**Whole-cell proteome of Escherichia coli MGM100 with GroEL/GroES expressed from an arabinose-inducible promoter (1 to 435 of 1741)**

MGM100 is an E. coli strain whose only groESL operon, encoding the essential chaperonin GroEL and its co-chaperonin GroES, is placed under the arabinose-inducible BAD promoter. Arabinose switches GroE on and glucose shuts it off. Here cells pre-grown with arabinose were washed and regrown for 3 hours in LB with 0.2% arabinose and diaminopimelate, so GroE was expressed normally. Whole-cell protein was measured by data-independent label-free mass spectrometry.

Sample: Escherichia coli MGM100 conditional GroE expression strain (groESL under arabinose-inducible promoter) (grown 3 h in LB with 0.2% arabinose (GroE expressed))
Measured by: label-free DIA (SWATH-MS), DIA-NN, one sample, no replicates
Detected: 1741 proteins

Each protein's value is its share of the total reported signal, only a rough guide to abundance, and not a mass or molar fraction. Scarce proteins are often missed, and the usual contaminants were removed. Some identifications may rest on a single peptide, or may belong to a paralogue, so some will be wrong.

tufA/tufB: 21000 ppm; rplL: 19000 ppm; rpmD: 18000 ppm; rplU: 17000 ppm; rplD: 16000 ppm; rplE: 16000 ppm; ompC: 16000 ppm; acpP: 15000 ppm; rplJ: 15000 ppm; rplA: 14000 ppm; rplB: 13000 ppm; rpsR: 13000 ppm; rpsC: 12000 ppm; rplK: 12000 ppm; rplX: 12000 ppm; aceE: 12000 ppm; rpsH: 11000 ppm.
rplQ: 11000 ppm; rpsJ: 11000 ppm; rplF: 11000 ppm; lpp: 10000 ppm; gapA: 10000 ppm; rplC: 10000 ppm; ompA: 9900 ppm; rplI: 9300 ppm; rpsQ: 9000 ppm; rpsP: 8900 ppm; rpsE: 8400 ppm; rpsI: 7800 ppm; rpsD: 7800 ppm; rplT: 7800 ppm; rpmB: 7700 ppm; rpsG: 7300 ppm; fusA: 7200 ppm.
hupA: 7000 ppm; rplO: 6900 ppm; rpsF: 6700 ppm; rplV: 6500 ppm; rplN: 6400 ppm; rpsS: 6300 ppm; tsf: 6300 ppm; rpsK: 6300 ppm; cspC: 6200 ppm; rplY: 6000 ppm; rpsM: 5700 ppm; rpsA: 5700 ppm; rpsU: 5400 ppm; rpsT: 5300 ppm; rplP: 5300 ppm; talB: 5100 ppm; cspE: 5100 ppm.
araA: 5000 ppm; pgk: 5000 ppm; atpA: 4800 ppm; eno: 4700 ppm; rpsL: 4600 ppm; rpmC: 4500 ppm; rpsO: 4500 ppm; ppa: 4500 ppm; tig: 4400 ppm; rplR: 4400 ppm; groEL: 4400 ppm; aceF: 4400 ppm; rplS: 4200 ppm; hupB: 4100 ppm; sodB: 4100 ppm; rpsB: 3900 ppm; hns: 3900 ppm.
rplM: 3900 ppm; lpdA: 3800 ppm; gnd: 3700 ppm; ahpC: 3400 ppm; rpoA: 3400 ppm; dnaK: 3300 ppm; groES: 3200 ppm; atpD: 3100 ppm; rpoB: 3000 ppm; frr: 2900 ppm; fbaA: 2900 ppm; trxA: 2800 ppm; icd: 2700 ppm; ackA: 2700 ppm; pykF: 2700 ppm; adk: 2600 ppm; purA: 2400 ppm.
rpoC: 2400 ppm; deoD: 2400 ppm; crr: 2400 ppm; fabI: 2400 ppm; fabG: 2300 ppm; slyD: 2300 ppm; guaB: 2200 ppm; slyB: 2200 ppm; rpmE: 2200 ppm; rpmF: 2200 ppm; galU: 2100 ppm; tpx: 2100 ppm; rpmJ: 2100 ppm; rpmG: 1900 ppm; skp: 1900 ppm; sodA: 1900 ppm; gpmA: 1900 ppm.
iscS: 1800 ppm; efp: 1800 ppm; grpE: 1800 ppm; upp: 1800 ppm; eda: 1800 ppm; fabA: 1700 ppm; talA/talB: 1700 ppm; rpsN: 1700 ppm; pyrG: 1700 ppm; ptsI: 1700 ppm; pal: 1700 ppm; tktA: 1700 ppm; infA: 1700 ppm; gpt: 1600 ppm; accB: 1600 ppm; prs: 1600 ppm; fabZ: 1500 ppm.
asnS: 1500 ppm; mdh: 1500 ppm; adhE: 1500 ppm; ridA/tdcF: 1500 ppm; lysS/lysU: 1500 ppm; pflB: 1500 ppm; cspG/cspA: 1400 ppm; ndk: 1400 ppm; infB: 1400 ppm; araB: 1400 ppm; nusG: 1400 ppm; maoP: 1400 ppm; valS: 1300 ppm; fis: 1300 ppm; htpG: 1300 ppm; fabB: 1300 ppm; lon: 1200 ppm.
dsbA: 1200 ppm; rpmI: 1200 ppm; metK: 1200 ppm; infC: 1200 ppm; pnp: 1200 ppm; pta: 1200 ppm; dapD: 1100 ppm; guaA: 1100 ppm; serS: 1100 ppm; acnB: 1100 ppm; aspS: 1100 ppm; fkpA: 1100 ppm; clpX: 1100 ppm; rho: 1100 ppm; bipA: 1100 ppm; mreB: 1100 ppm; sucB: 1100 ppm.
accC: 1100 ppm; glyS: 1100 ppm; rpoZ: 1100 ppm; gltX: 1100 ppm; accA: 1100 ppm; hslU: 1100 ppm; cspA: 1000 ppm; rpmA: 1000 ppm; fabD: 1000 ppm; sucD: 1000 ppm; proQ: 1000 ppm; pgi: 1000 ppm; secB: 1000 ppm; hldD: 1000 ppm; sdhB: 990 ppm; ndh: 990 ppm; yhbY: 990 ppm.
grxD: 990 ppm; tpiA: 990 ppm; accD: 980 ppm; glyQ: 970 ppm; cydA: 970 ppm; glyA: 970 ppm; cyoB: 960 ppm; pheT: 960 ppm; crp: 960 ppm; gpmI: 950 ppm; fabF: 950 ppm; arcA: 950 ppm; ssb: 940 ppm; glmS: 940 ppm; gyrA: 940 ppm; atpH: 930 ppm; pepD: 920 ppm.
fklB: 920 ppm; minD: 910 ppm; tsx: 900 ppm; sucC: 900 ppm; yajC: 890 ppm; atpF: 890 ppm; cyoA: 890 ppm; ompF: 880 ppm; btsT: 870 ppm; thrS: 870 ppm; ppiB: 870 ppm; leuS: 870 ppm; deoB: 860 ppm; ihfA: 860 ppm; purB: 860 ppm; trxB: 850 ppm; sspA: 850 ppm.
cysK: 850 ppm; sucA: 850 ppm; treB: 840 ppm; atpG: 830 ppm; glnB: 820 ppm; gatB: 810 ppm; sdhA: 810 ppm; nusA: 790 ppm; oppA: 780 ppm; fabH: 780 ppm; stpA: 770 ppm; yajG: 750 ppm; gatZ: 750 ppm; lipA: 750 ppm; hemL: 740 ppm; alaS: 740 ppm; kdsA: 720 ppm.
ftsH: 720 ppm; ribE: 700 ppm; rfbB: 700 ppm; bcp: 690 ppm; proS: 680 ppm; glnA: 680 ppm; malE: 670 ppm; suhB: 670 ppm; galF: 670 ppm; hpt: 670 ppm; mipA: 660 ppm; rpiA: 660 ppm; pckA: 660 ppm; ychF: 650 ppm; prfB: 640 ppm; prfC: 640 ppm; rpmH: 630 ppm.
map: 630 ppm; deaD: 630 ppm; speA: 630 ppm; bamD: 630 ppm; metG: 620 ppm; rimM: 620 ppm; nuoC: 620 ppm; surA: 620 ppm; pepN: 620 ppm; rbfA: 620 ppm; zwf: 610 ppm; greA: 600 ppm; ettA: 600 ppm; ahpF: 600 ppm; gmhA: 600 ppm; nuoG: 590 ppm; recA: 590 ppm.
dacA: 590 ppm; clpP: 580 ppm; udp: 580 ppm; yibN: 580 ppm; glf: 580 ppm; ompX: 570 ppm; glnS: 570 ppm; trmB: 560 ppm; hflC: 560 ppm; mdoG: 560 ppm; can: 560 ppm; araE: 560 ppm; pheS: 560 ppm; rpoD: 550 ppm; tmaR: 550 ppm; yajQ: 550 ppm; oppF: 550 ppm.
trpS: 550 ppm; pfkA: 540 ppm; dapA: 540 ppm; rbsB: 530 ppm; lrp: 530 ppm; galE: 530 ppm; hslO: 530 ppm; elbB: 530 ppm; yebC: 520 ppm; ycaR: 520 ppm; rfbA/rffH: 510 ppm; argS: 510 ppm; yceD: 510 ppm; pykA: 510 ppm; potD: 510 ppm; fbp: 510 ppm; deoC: 500 ppm.
aspA: 500 ppm; bamA: 500 ppm; iscU: 500 ppm; nusB: 500 ppm; rfbD: 490 ppm; murA: 490 ppm; kbl: 490 ppm; fumA: 490 ppm; acrA: 490 ppm; ftnA: 490 ppm; fdoG: 490 ppm; panB: 480 ppm; lepA: 480 ppm; mtnN: 480 ppm; treC: 480 ppm; hslV: 480 ppm; nrdA: 480 ppm.
rnb: 480 ppm; cysS: 480 ppm; atpC: 470 ppm; aspC: 470 ppm; proV: 470 ppm; rapA: 470 ppm; secY: 470 ppm; thrC: 470 ppm; ygfZ: 470 ppm; ftsZ: 470 ppm; yggX: 460 ppm; gcvP: 460 ppm; glmM: 460 ppm; gyrB: 460 ppm; ileS: 450 ppm; thrA: 450 ppm; pyrH: 450 ppm.
ptsH: 450 ppm; ppiD: 440 ppm; yfiF: 440 ppm; folD: 440 ppm; ompT: 440 ppm; hemB: 430 ppm; fur: 430 ppm; ubiK: 430 ppm; clpB: 430 ppm; metQ: 430 ppm; wzzB: 430 ppm; mscL: 420 ppm; grxC: 420 ppm; wbbI: 420 ppm; apt: 420 ppm; aceA: 410 ppm; zapG: 410 ppm.
aroK: 410 ppm; gcvH: 410 ppm; borD: 410 ppm; proX: 410 ppm; luxS: 410 ppm; gatA: 410 ppm; tolB: 410 ppm; rplW: 400 ppm; fliC: 400 ppm; miaB: 400 ppm; lysU: 400 ppm; degP: 400 ppm; ybeD: 400 ppm; yihD: 400 ppm; dnaJ: 400 ppm; ddlA: 400 ppm; ycaO: 400 ppm.
secD: 400 ppm; pgm: 400 ppm; tolC: 390 ppm; nuoI: 390 ppm; def: 390 ppm; yidC: 390 ppm; uspA: 380 ppm; galK: 380 ppm; mprA: 380 ppm; tyrS: 380 ppm; tdh: 380 ppm; ptsG: 380 ppm; mscS: 380 ppm; sdaB: 370 ppm; ffh: 370 ppm; yoaB: 370 ppm; hisS: 370 ppm.
hldE: 370 ppm; gltA: 370 ppm; thiI: 370 ppm; bamC: 360 ppm; mlaC: 360 ppm; secA: 360 ppm; rraA: 360 ppm; pepB: 360 ppm; atpE: 360 ppm; tatA: 360 ppm; ppiC: 360 ppm; yeiP: 360 ppm; erpA: 350 ppm; der: 350 ppm; bglA: 350 ppm; dcrB: 350 ppm; fre: 350 ppm.
yqhD: 350 ppm; mlaD: 350 ppm; folX: 340 ppm; ybeZ: 340 ppm; gatC: 340 ppm; mpl: 340 ppm; mlaA: 330 ppm; aroG: 330 ppm; rne: 330 ppm; yeaD: 330 ppm; prlC: 330 ppm; dps: 330 ppm; yfbU: 320 ppm; kdsB: 320 ppm; mrp: 320 ppm; nuoF: 320 ppm; ydfG: 320 ppm.
nuoE: 320 ppm; yhgF: 320 ppm; ppc: 320 ppm; ompR: 320 ppm; rlmN: 320 ppm; ldhA: 320 ppm; phoP: 310 ppm; parC: 310 ppm; cdd: 310 ppm; purR: 310 ppm; rodZ: 310 ppm; darP: 310 ppm; bamB: 310 ppm; ybiS: 310 ppm; dksA: 300 ppm; raiA: 300 ppm; udk: 300 ppm.
katG: 300 ppm; speB: 300 ppm; purL: 300 ppm; nfuA: 290 ppm; crl: 290 ppm; sdaA: 290 ppm; hflK: 290 ppm; manX: 290 ppm; hinT: 290 ppm; plsB: 290 ppm.

Ribosomal proteins, elongation factors Tu and G, acyl carrier protein and the major outer membrane proteins OmpC, OmpA and Lpp lead the list, as expected for rapidly growing cells in rich medium. The replicates are repeated measurements of a single culture, not independent biological replicates.